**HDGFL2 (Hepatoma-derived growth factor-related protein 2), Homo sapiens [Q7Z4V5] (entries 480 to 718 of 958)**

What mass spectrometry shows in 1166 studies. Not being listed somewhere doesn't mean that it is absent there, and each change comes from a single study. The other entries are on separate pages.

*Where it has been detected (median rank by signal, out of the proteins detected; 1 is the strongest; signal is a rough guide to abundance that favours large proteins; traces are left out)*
* colorectal adenoma — #1900 of 5200 (2 studies, 1400 to 2500)
* HCCLM3 cells — #2100 of 5800 (1 study)
* mature monocyte-derived dendritic cells (Homo sapiens with human herpesvirus 1) — #1700 of 3800 (1 study)
* WM239A cells — #2300 of 7200 (1 study)
* OMM2.5 cells — #1600 of 3400 (1 study)
* cerebral cortex — #2100 of 6200 (2 studies, 1500 to 2800)
* SUM159PT cells — #2000 of 5600 (5 studies, 1100 to 3200)
* mature monocyte-derived dendritic cells (Homo sapiens with human herpesvirus 2) — #1700 of 3800 (1 study)
* lymphoblastoid cells — #1600 of 3600 (2 studies, 1500 to 1800)
* UT-7 cells — #2100 of 5900 (1 study)
* H4 cells — #2000 of 5100 (1 study)
* myoblasts (Homo sapiens with Zika virus) — #1600 of 3300 (1 study)
* pancreatic stellate cells — #1400 of 2800 (2 studies, 870 to 2000)
* KM12C cells — #2300 of 6800 (1 study)
* MD55A3 cells — #2400 of 7700 (1 study)
* CD4+CCR6+ T cells — #1900 of 5000 (1 study)
* glioblastoma tumor — #1600 of 3100 (1 study)
* HPB-ALL cells — #1600 of 3200 (1 study)
* tumor interstitial fluid — #1300 of 2200 (1 study)
* osteosarcoma cells — #2400 of 7100 (1 study)
* SW620 cells — #2300 of 6700 (4 studies, 1600 to 2800)
* limbal epithelial stem cells — #1800 of 4100 (1 study)
* DU145 cells — #2200 of 6200 (2 studies, 1800 to 2600)
* myoblasts — #1600 of 3400 (1 study)
* cortical plate — #1400 of 2600 (1 study)
* OCI cells — #1500 of 2900 (1 study)
* regulatory T cells — #1600 of 3100 (1 study)
* mesangial cells — #2300 of 6800 (1 study)
* SK-BR-3 cells — #2100 of 5700 (2 studies, 1300 to 2900)
* THP-1 cells (Homo sapiens with Semliki Forest virus) — #2000 of 4900 (1 study)
* HBEC3-KT cells — #1900 of 4600 (1 study)
* SK-HEP-1 cells — #1700 of 3600 (1 study)
* SW480 and SW620 cells — #1700 of 3700 (1 study)
* melanoma — #2400 of 7300 (3 studies, 2000 to 3100)
* bronchoalveolar lavage fluid — #1300 of 2000 (1 study)
* induced regulatory T cells — #1700 of 3500 (1 study)
* colon submucosa/wall — #1600 of 3000 (1 study)
* WM-266-4 cells — #1400 of 2500 (1 study)
* alveolar type 2 epithelial cells — #1500 of 2600 (1 study)
* MKL-1 cells (Homo sapiens with Merkel cell polyomavirus) — #1800 of 3900 (1 study)
* hepatic stellate cells — #2300 of 6400 (1 study)
* CuFi-5 cells — #1800 of 3700 (1 study)
* JHOC-5 cells — #2400 of 6900 (2 studies, 2300 to 2500)
* SCaBER cells — #2100 of 5400 (1 study)
* A549 cells (Homo sapiens with Human adenovirus C serotype 5) — #2200 of 5600 (1 study)
* cytotrophoblast progenitor cells — #1600 of 2900 (1 study)
* MOLT-16 cells — #1700 of 3400 (1 study)
* THP-1 macrophages (Homo sapiens with Vaccinia virus) — #2500 of 7200 (1 study)
* SUP-T1 cells — #1500 of 2700 (2 studies)
* MelJuSo cells — #2100 of 5000 (2 studies, 2000 to 2200)
* MDA-MB-435 cells — #1300 of 2000 (1 study)
* H460 cells — #2000 of 4800 (2 studies, 1200 to 2900)
* bone marrow mesenchymal stromal cells — #2300 of 5800 (1 study)
* HUVEC-CS cells — #2300 of 5900 (1 study)
* NB4 cells — #2100 of 4900 (2 studies, 1700 to 2500)
* SCC-25 cells — #1700 of 3300 (1 study)
* Tig120 fibroblasts — #1800 of 3500 (1 study)
* NCI-H838 cells — #1700 of 3100 (1 study)
* bone marrow mesenchymal stem cells — #2200 of 5500 (2 studies, 2000 to 2400)
* conventional CD4+ T cells — #1600 of 3000 (1 study)
* SGBS preadipocytes — #1500 of 2600 (1 study)
* blood neutrophils — #1900 of 4000 (7 studies, 1000 to 2200)
* monocyte-derived mature dendritic cells (Homo sapiens with Human alphaherpesvirus 2) — #1900 of 3900 (1 study)
* olfactory bulb — #1600 of 2700 (1 study)
* skin — #2000 of 4300 (4 studies, 320 to 3600)
* N/TERT keratinocytes — #2100 of 4700 (1 study)
* UPMD2 cells — #1700 of 3200 (1 study)
* naive pluripotent stem cells — #2000 of 4300 (1 study)
* C3A cells — #1800 of 3400 (1 study)
* activated CD4+ T cells — #1800 of 3400 (1 study)
* ovarian carcinoma — #2000 of 4400 (1 study)
* anterior lens capsule — #2300 of 5500 (1 study)
* pelvis — #2300 of 5400 (1 study)
* HFF-1 cells (Homo sapiens with Monkeypox virus) — #1700 of 3000 (1 study)
* LUHMES cells — #2100 of 4700 (2 studies, 2000 to 2200)
* articular chondrocytes — #2600 of 7200 (1 study)
* skull bone marrow — #2000 of 4300 (1 study)
* chronic lymphocytic leukemia cells — #1900 of 3800 (3 studies, 1400 to 2200)
* LS1034 cells — #2800 of 7900 (1 study)
* A549 cells (Homo sapiens with Influenza B virus) — #2300 of 5300 (1 study)
* HepAD38 cells — #2100 of 4400 (1 study)
* circulating osteoprogenitor cells — #1700 of 2900 (1 study)
* NIH:OVCAR-3 cells — #2200 of 4900 (1 study)
* iPSC-derived microglia — #2600 of 6700 (2 studies, 2100 to 3000)
* Capan-2 cells — #1900 of 3700 (2 studies, 1500 to 2300)
* small airway — #1600 of 2600 (1 study)
* monocyte-derived mature dendritic cells (Homo sapiens with Human alphaherpesvirus 1) — #2000 of 3900 (1 study)
* entorhinal cortex — #2200 of 4800 (1 study)
* stem cell-derived cardiomyocyte aggregates — #2000 of 4000 (1 study)
* prostate cancer organoids — #2700 of 7100 (1 study)
* CCRF-CEM cells — #1900 of 3600 (1 study)
* UM-UC-3 cells — #2300 of 5200 (1 study)
* HPDE cells — #1600 of 2500 (1 study)
* adrenal gland — #2600 of 6900 (2 studies, 2100 to 3200)
* Huh-7 Lunet cells — #1700 of 2700 (1 study)
* HPAF-II cells — #2000 of 3800 (2 studies, 1800 to 2100)
* PSN1 cells — #3000 of 8900 (1 study)
* thyroid gland — #2000 of 4100 (2 studies, 2000 to 2100)
* 786-O cells — #1500 of 2200 (1 study)
* MKN cells — #1500 of 2200 (1 study)
* honeycomb cyst airway — #1900 of 3500 (1 study)
* MDA-MB-231-LM2 cells — #2400 of 5600 (1 study)
* enteroids — #2600 of 6300 (1 study)
* skeletal muscle — #1800 of 3100 (4 studies, 1300 to 3100)
* blastocyst — #2500 of 5800 (1 study)
* BE(2)-C cells — #2400 of 5400 (2 studies, 1600 to 3200)
* A549 cells (Homo sapiens with Simian adenovirus Y25 with Severe acute respiratory syndrome coronavirus 2) — #2600 of 6400 (1 study)
* UPMM3 cells — #1900 of 3200 (1 study)
* HT-1080 cells — #2200 of 4600 (4 studies, 1500 to 3000)
* KM12SM cells — #2700 of 6700 (1 study)
* monocyte-derived macrophages — #2500 of 5800 (5 studies, 2100 to 3700)
* neutrophils — #1900 of 3200 (3 studies, 1700 to 2000)
* MDA-MB-468 cells — #2500 of 5600 (5 studies, 1300 to 3200)
* ACHN cells — #1900 of 3400 (1 study)
* WPMY-1 cells — #1800 of 3100 (1 study)
* cerebellum — #2000 of 3700 (3 studies, 1500 to 2200)
* perirhinal cortex — #2300 of 4900 (1 study)
* HL-60 cells — #2500 of 5700 (3 studies, 1900 to 2800)
* colon — #2200 of 4400 (5 studies, 2200 to 2600)
* UPMM2 cells — #1800 of 3000 (1 study)
* monocytes — #1800 of 3000 (3 studies, 970 to 1900)
* 92-1 cells — #1800 of 2900 (1 study)
* pancreatic β-like cell spheroids — #1600 of 2400 (1 study)
* Caki-1 cells — #2000 of 3400 (1 study)
* kidney — #2300 of 4700 (2 studies, 1500 to 3200)
* monocyte-derived mature dendritic cells — #2100 of 3900 (1 study)
* soleus muscle — #2600 of 5800 (1 study)
* colorectal tumor — #2700 of 6100 (3 studies, 2600 to 2700)
* ES-2 cells — #2400 of 4800 (1 study)
* OECM-1 cells — #2800 of 6700 (1 study)
* H4 neuroglioma cells — #2000 of 3500 (1 study)
* craniopharyngioma — #2100 of 3600 (1 study)
* low-density neutrophils — #2000 of 3200 (1 study)
* olfactory mucosa — #2000 of 3300 (1 study)
* iPSC-derived macrophages — #2300 of 4500 (4 studies, 2000 to 3200)
* colorectal cancer organoids — #2800 of 6300 (2 studies, 2000 to 3500)
* osteoblasts — #2900 of 7100 (1 study)
* glioblastoma primary cells — #2000 of 3200 (1 study)
* liver spheroids — #2700 of 5900 (1 study)
* ileum — #2100 of 3500 (1 study)
* foreskin fibroblasts — #1900 of 3000 (3 studies, 1200 to 2500)
* prostate tumor orthograft (Homo sapiens with Mus musculus) — #1800 of 2700 (1 study)
* prostate — #2400 of 4700 (2 studies, 1700 to 3100)
* OVSAHO cells — #2500 of 5000 (1 study)
* LN-229 cells — #1900 of 2900 (1 study)
* ABC-1 cells — #2100 of 3300 (1 study)
* Burkitt lymphoma tumor — #2500 of 4900 (1 study)
* CD3+ T cells — #2000 of 3100 (1 study)
* liver — #2500 of 4800 (12 studies, middle half 1900 to 3100)
* kidney tubulointerstitium — #3000 of 6800 (1 study)
* gingival fibroblasts (Homo sapiens with Human alphaherpesvirus 1) — #2600 of 5200 (1 study)
* hepatic progenitor cells — #2100 of 3400 (1 study)
* metastatic pancreatic ductal adenocarcinoma tumor — #3000 of 7000 (1 study)
* olfactory neuroepithelial cells — #2000 of 2900 (1 study)
* RERF-LC-KJ cells — #2100 of 3300 (1 study)
* cardiac microtissue — #2100 of 3300 (1 study)
* microglia — #3100 of 7200 (1 study)
* keratinocytes — #2300 of 4100 (6 studies, 940 to 3200)
* K029A cells — #3000 of 6600 (1 study)
* CaOV3 cells — #2600 of 5000 (1 study)
* oral squamous cell carcinoma — #2500 of 4600 (1 study)
* mature monocyte-derived dendritic cells — #2300 of 3800 (1 study)
* placental villi (Homo sapiens with Zika virus) — #2100 of 3200 (1 study)
* heart left ventricle — #3100 of 6800 (2 studies, 2600 to 3600)
* D283 Med cells — #3700 of 9600 (1 study)
* SK-N-BE(2)-C cells — #2600 of 4700 (1 study)
* imBMEP-A cells — #2300 of 3500 (1 study)
* QH cells — #2300 of 3500 (1 study)
* epidermal keratinocytes — #2200 of 3400 (2 studies, 1900 to 2500)
* hepatocytes — #2800 of 5100 (3 studies, 2700 to 2900)
* H226 cells — #2200 of 3100 (1 study)
* subcutaneous adipose tissue — #2400 of 3900 (2 studies, 950 to 3900)
* placental villi — #2200 of 3200 (1 study)
* esophagus — #3000 of 5800 (3 studies, 1800 to 3900)
* pancreatic duct-like organoids — #2500 of 4200 (1 study)
* teratoma — #2300 of 3400 (1 study)
* exocrine pancreas parenchyma — #3000 of 5900 (1 study)
* pancreatic tumor epithelium — #2200 of 3200 (1 study)
* lung tumor — #2900 of 5700 (4 studies, 2300 to 4600)
* urothelial tumoroids — #2400 of 3800 (1 study)
* MDA-MB-415 cells — #2500 of 4000 (1 study)
* luminal progenitor cells — #3000 of 5800 (1 study)
* vertebra — #3000 of 5700 (1 study)
* HEL cells — #2900 of 5500 (1 study)
* HCC1937 cells — #2500 of 4100 (1 study)
* hepatocyte-like cells — #2300 of 3300 (1 study)
* OE33 cells — #2700 of 4600 (2 studies, 2400 to 3000)
* pheochromocytoma cells — #2400 of 3600 (1 study)
* kidney cortex — #3200 of 6200 (1 study)
* jejunal enteroids — #3300 of 6700 (1 study)
* medulloblastoma tumor — #3700 of 8300 (1 study)
* induced hepatocytes — #3200 of 5900 (1 study)
* bone marrow stromal stem cells — #2500 of 3700 (1 study)
* epidermis of skin equivalent — #2500 of 3700 (1 study)
* 143B cells — #2800 of 4500 (1 study)
* intestinal epithelial cell monolayers — #3100 of 5500 (1 study)
* IMR-90 cells — #3700 of 7500 (1 study)
* temporal cortex — #3100 of 5300 (1 study)
* skull — #3000 of 5100 (1 study)
* cardiac fibroblasts — #2700 of 3900 (1 study)
* left atrium — #3200 of 5300 (1 study)
* organotypic epidermis — #3600 of 6700 (1 study)
* right atrium — #3200 of 5200 (2 studies, 3200 to 3300)
* jejunal mucosa — #3700 of 6400 (1 study)
* jejunal enterocytes — #3600 of 6200 (1 study)
* pelvis bone marrow — #3400 of 5500 (1 study)
* transplanted colon organoids — #3200 of 4700 (1 study)
* iPSC-derived dopaminergic neurons — #4400 of 8800 (1 study)
* colon mucosa — #3300 of 4900 (1 study)
* dentate gyrus — #3400 of 4900 (1 study)
* intestinal organoid monolayers (Homo sapiens with microbial community) — #3800 of 6300 (1 study)
* iPSC-derived endothelial cells — #4200 of 6700 (1 study)
* pancreatic stroma — #3700 of 5300 (1 study)
* colon goblet cells — #4300 of 6800 (1 study)

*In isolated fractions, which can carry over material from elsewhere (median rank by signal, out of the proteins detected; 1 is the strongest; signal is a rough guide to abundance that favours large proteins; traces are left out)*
* HEK293T cells, gel filtration complex fractions — #130 of 1500 (1 study)
* C-33 A cells, cytoplasm — #180 of 2300 (1 study)
* KU812 cells, RNA-binding proteome — #140 of 1400 (1 study)
* HAP1 cells, nucleus — #260 of 2400 (1 study)
* HCT116 cells, nucleoli — #200 of 970 (1 study)
* Huh7 cells, cytoplasm — #620 of 5700 (1 study)
* naive pluripotent stem cells, chromatin — #620 of 5600 (1 study)
* HEK293 cells, nucleus — #330 of 1200 (1 study)
* RPE1 cells, DNA-protein cross-links — #440 of 2200 (1 study)
* HEK293 cells, exported nanoparticle-condensate complexes — #500 of 2500 (1 study)
* U2OS cells, nucleus — #590 of 3100 (1 study)
* HBEC34-KT cells, culture medium — #760 of 5000 (1 study)
* HCT116 cells, cytoplasm — #630 of 3200 (1 study)
* Huh7 cells, nucleus — #800 of 4200 (1 study)
* HEK293 cells, nucleoplasm — #750 of 3700 (2 studies, 500 to 1000)
* Jurkat cells, nucleus — #540 of 1900 (1 study)
* SU-DHL-5 cells, chromatin — #760 of 3400 (1 study)
* HEK293 cells, Sarkosyl-soluble fraction — #760 of 3300 (1 study)
* HCT116 cells, nucleus — #680 of 2700 (1 study)
* HEK293 cells, cytosol — #840 of 3500 (1 study)
* pancreatic cancer cell lines, cell surface — #900 of 3600 (1 study)
* U2OS cells, chromatin — #1000 of 4400 (2 studies, 680 to 1300)
* fibroblasts, nucleus — #1300 of 6600 (1 study)
* BEAS-2B cells, nucleus — #1000 of 3600 (1 study)
* kidney organoids, extracellular matrix — #990 of 3500 (1 study)